60S ribosomal protein L7a (LOC100059927), Equus caballus

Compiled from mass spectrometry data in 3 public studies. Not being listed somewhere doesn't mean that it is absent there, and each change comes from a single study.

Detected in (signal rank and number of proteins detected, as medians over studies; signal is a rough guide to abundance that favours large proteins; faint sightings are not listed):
* endometrium	no. 220 of 2000 (1 study)
* articular cartilage	no. 900 of 3000 (1 study)
* superficial digital flexor tendon	no. 2700 of 4600 (1 study)
* common digital extensor tendon	no. 2600 of 3800 (1 study)